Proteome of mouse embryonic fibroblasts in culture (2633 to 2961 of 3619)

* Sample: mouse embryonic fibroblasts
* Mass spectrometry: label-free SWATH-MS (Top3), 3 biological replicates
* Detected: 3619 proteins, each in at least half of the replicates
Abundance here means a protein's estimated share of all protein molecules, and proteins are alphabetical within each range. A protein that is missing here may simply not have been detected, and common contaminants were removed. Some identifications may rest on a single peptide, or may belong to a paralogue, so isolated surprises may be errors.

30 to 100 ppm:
gene name	accession
Aatf	Q9JKX4
Abcb10	Q9JI39
Abcb7	Q61102
Acox2	Q9QXD1
Actr1b	Q8R5C5
Acy3	Q91XE4
Agfg1	Q8K2K6
Agpat1	O35083
Aldoc	P05063
Anks4b	Q8K3X6
Ap1m2	Q9WVP1
Arfgap1	Q9EPJ9
Arfgap3	Q9D8S3
As3mt	Q91WU5
Aspscr1	Q8VBT9
Atad2	Q8CDM1
Atp6ap1	Q9R1Q9
Atp6v1g1	Q9CR51
Bacc1	Q9DCT6
Baiap2l2	Q80Y61
Brd4	Q9ESU6
Bspry	Q80YW5
Btnl1	Q7TST0
Cant1	Q8VCF1
Casp6	O08738
Cbfb	Q08024
Cbr4	Q91VT4
Ccdc12	Q8R344
Ccdc61	Q3UJV1
Ccdc9	Q8VC31
Cd2bp2	Q9CWK3
Cd82	P40237
Cda	P56389
Cdhr2	E9Q7P9
Cdk2	P97377
Cers2	Q924Z4
Ces1f	Q91WU0
Ces2e	Q8BK48
Chmp2a	Q9DB34
Chmp2b	Q8BJF9
Chtop	Q9CY57
Ciao2b	Q9D187
Cks1b	P61025
Cldn3	Q9Z0G9
Cmbl	Q8R1G2
Cnot3	Q8K0V4
Cnot9	Q9JKY0
Commd1	Q8K4M5
Commd6	Q3V4B5
Comtd1	Q8BIG7
Coq3	Q8BMS4
Cox6a1	P43024
Creb1	Q01147
Cwc22	Q8C5N3
Cyp2c29	Q64458
Cyp2d26	Q8CIM7
Dab1	P97318
Decr2	Q9WV68
Dpep1	P31428
Dpm3	Q9D1Q4
Dpt	Q9QZZ6
Dpyd	Q8CHR6
Dsc2	P55292
Dus3l	Q91XI1
Dynll2	Q9D0M5
Ecsit	Q9QZH6
Eif2b4	Q61749
Elp2	Q91WG4
Elp3	Q9CZX0
Emc4	Q9CZX9
Endog	O08600
Entpd5	Q9WUZ9
Exosc4	Q921I9
Exosc5	Q9CRA8
Exosc7	Q9D0M0
Faah	O08914
Fah	P35505
Fam107b	Q3TGF2
Fam83h	Q148V8
Fbxo22	Q78JE5
Fermt1	P59113
Fga	E9PV24
Fgd5	Q80UZ0
Fgg	Q8VCM7
Flot2	Q60634
Fth1	P09528
Fuca1	Q99LJ1
Gal	P47212
Galk2	Q68FH4
Galnt1	O08912
Gfer	P56213
Gfm2	Q8R2Q4
Gm2a	Q60648
Gmpr2	Q99L27
Gnpda1	O88958
Gpa33	Q9JKA5
Gstm2	P15626
Gstt3	Q99L20
Gtf2a2	Q80ZM7
Gys1	Q9Z1E4
Gzmg	P13366
Hectd3	Q3U487
Heph	Q9Z0Z4
Herc4	Q6PAV2
Hip1r	Q9JKY5
Hmgn1	P18608
Hopx	Q8R1H0
Hsd17b13	Q8VCR2
Hsdl1	Q8BTX9
Hspa1l	P16627
Ier3ip1	Q9CR20
Iscu	Q9D7P6
Isy1	Q69ZQ2
Jagn1	Q5XKN4
Kif23	E9Q5G3
Kif27	Q7M6Z4
Klc4	Q9DBS5
Knop1	Q9Z2Q2
Krt18	P05784
Krt7	Q9DCV7
Lama4	P97927
Lhpp	Q9D7I5
Lmod1	Q8BVA4
Lrpap1	P55302
Man1a1	P45700
Map1s	Q8C052
Map2k3	O09110
Map7d1	A2AJI0
Mapk14	P47811
Marchf5	Q3KNM2
Marcksl1	P28667
Mdp1	Q9D967
Mettl26	Q9DCS2
Mgst1	Q91VS7
Mia3	Q8BI84
Mlf2	Q99KX1
Mmgt1	Q8K273
Mrpl15	Q9CPR5
Mrpl21	Q9D1N9
Mrpl28	Q9D1B9
Mrps16	Q9CPX7
Mrps17	Q9CQE3
Mrps18a	Q99N85
Mrps2	Q924T2
Mrps34	Q9JIK9
Msi2	Q920Q6
Msto1	Q2YDW2
Mt-Cyb	P00158
Mta3	Q924K8
Myl10	Q62082
Naaa	Q9D7V9
Ncald	Q91X97
Ncam1	P13595
Ndufa3	Q9CQ91
Ndufaf2	Q59J78
Ndufb3	Q9CQZ6
Nle1	Q8VEJ4
Nmd3	Q99L48
Npl	Q9DCJ9
Nr3c1	P06537
Nubp1	Q9R060
Nup43	P59235
Ociad2	Q9D8W7
Olfm4	Q3UZZ4
Opa3	Q505D7
Osbpl9	A2A8Z1
Pakap	O54931
Papola	Q61183
Pcbd1	P61458
Pdk1	Q8BFP9
Pdk3	Q922H2
Pds5b	Q4VA53
Pgpep1	Q9ESW8
Pigk	Q9CXY9
Pigr	O70570
Pmvk	Q9D1G2
Podnl1	Q6P3Y9
Ppic	P30412
Ppp1r18	Q8BQ30
Ppp4r1	Q8K2V1
Ppt1	O88531
Prkacb	P68181
Prkca	P20444
Prkra	Q9WTX2
Prph	P15331
Prrc1	Q3UPH1
Prune1	Q8BIW1
Prxl2a	Q9CYH2
Prxl2b	Q9DB60
Psmb10	O35955
Psmb9	P28076
Pzp	Q61838
Rab25	Q9WTL2
Rab3d	P35276
Rabggtb	P53612
Rabif	Q91X96
Rdh7	O88451
Rhot2	Q8JZN7
Rnf2	Q9CQJ4
Rpl37	Q9D823
Sap30bp	Q02614
Sar1a	P36536
Serhl	Q9EPB5
Setd3	Q91WC0
Siae	P70665
Slc22a16	Q497L8
Slc26a3	Q9WVC8
Slc35b2	Q91ZN5
Slc39a11	Q8BWY7
Slc3a1	Q91WV7
Slc44a1	Q6X893
Slc44a2	Q8BY89
Slc5a1	Q8C3K6
Smap2	Q7TN29
Snx27	Q3UHD6
Spcs1	Q9D958
Spcs3	Q6ZWQ7
Ssna1	Q9JJ94
Stim1	P70302
Stx17	Q9D0I4
Surf1	P09925
Syvn1	Q9DBY1
Tap1	P21958
Tapbp	Q9R233
Tbl2	Q9R099
Tff3	Q62395
Timm10	P62073
Timm10b	Q9WV96
Tinagl1	Q99JR5
Tmsb10	Q6ZWY8
Tmt1b	Q9DD20
Tomm20	Q9DCC8
Tomm6	Q9CQN3
Tpmt	O55060
Trappc2	Q9CQP2
Trappc5	Q9CQA1
Trim56	Q80VI1
Trmt2a	Q8BNV1
Tspan8	Q8R3G9
Ttn	A2ASS6
Tubb2a	Q7TMM9
Uba5	Q8VE47
Ugt2a3	Q8BWQ1
Unc45a	Q99KD5
Upp1	P52624
Ush1c	Q9ES64
Utp14a	Q640M1
Utp3	Q9JI13
Vkorc1	Q9CRC0
Vkorc1l1	Q6TEK5
Wbp2	P97765
Wdr46	Q9Z0H1
Yipf3	Q3UDR8
Zc3h18	Q0P678
Zfand6	Q9DCH6
Zfr	O88532
Zg16	Q8K0C5
Znf593	Q9DB42
Znf622	Q91VY9
Znf638	Q61464
Zzef1	Q5SSH7

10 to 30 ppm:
gene name	protein id
Ahsa2	Q8N9S3
Ankrd28	Q505D1
Arih1	Q9Z1K5
Atp2c1	Q80XR2
Atp6v0c	P63082
Atxn2	O70305
Ces2c	Q91WG0
Chmp5	Q9D7S9
Cox7b	P56393
Cpped1	Q8BFS6
Csnk1d	Q9DC28
Ctss	O70370
Cyp2s1	Q9DBX6
Dcaf8	Q8N7N5
Exoc3l4	Q6DIA2
Fbln1	Q08879
Fdft1	P53798
Frg1	P97376
Galnt3	P70419
Guk1	Q64520
Hdac6	Q9Z2V5
Hmbs	P22907
Hpgd	Q8VCC1
Ilkap	Q8R0F6
Isca2	Q9DCB8
Kdm2a	P59997
Lims2	Q91XD2
Lipa	Q9Z0M5
Lsm14b	Q8CGC4
Mark2	Q05512
Mrfap1	Q9CQL7
Mrps18b	Q99N84
Mrps33	Q9D2R8
mt-Nd3	P03899
Mtmr2	Q9Z2D1
Naprt	Q8CC86
Ndufa1	O35683
Ndufb2	Q9CPU2
Nelfe	P19426
Pbk	Q9JJ78
Pigt	Q8BXQ2
Ppl	Q9R269
Prp4k	Q61136
Psmb8	P28063
Q9CRC3	Q9CRC3
Q9D937	Q9D937
Rhpn2	Q8BWR8
Rmdn1	Q9DCV4
Rpap2	Q8VC34
Rraga	Q80X95
Sema7a	Q9QUR8
Slc10a2	P70172
Slc43a2	Q8CGA3
Slc4a4	O88343
Soat2	O88908
Spint1	Q9R097
Srek1	Q8BZX4
Strn	O55106
Syap1	Q9D5V6
Tmem120a	Q8C1E7
Tmem30b	Q8BHG3
Tmlhe	Q91ZE0
Tom1l2	Q5SRX1
Tppp	Q7TQD2
Trpm4	Q7TN37
Vamp7	P70280
Vmp1	Q99KU0
Wdr26	Q8C6G8